WNT2 (Protein Wnt-2), Homo sapiens

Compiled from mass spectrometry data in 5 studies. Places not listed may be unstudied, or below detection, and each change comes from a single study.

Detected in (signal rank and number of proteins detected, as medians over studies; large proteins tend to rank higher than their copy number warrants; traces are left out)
- iPSC-derived cardiomyocytes | rank 4600 of 6500 (1 study)
- lentoid bodies | rank 5900 of 8700 (1 study)

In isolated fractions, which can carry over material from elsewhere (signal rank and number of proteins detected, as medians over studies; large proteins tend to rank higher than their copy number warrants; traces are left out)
- lung, extracellular matrix | rank 67 of 320 (1 study)

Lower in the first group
- term vs second trimester gestation, in extracellular vesicles isolated from human amniotic fluid: 7.9× (n=6)
- large cell neuroendocrine carcinoma vs adenocarcinoma, in early-stage non-small cell lung cancer tumours: 1.4× (n=10)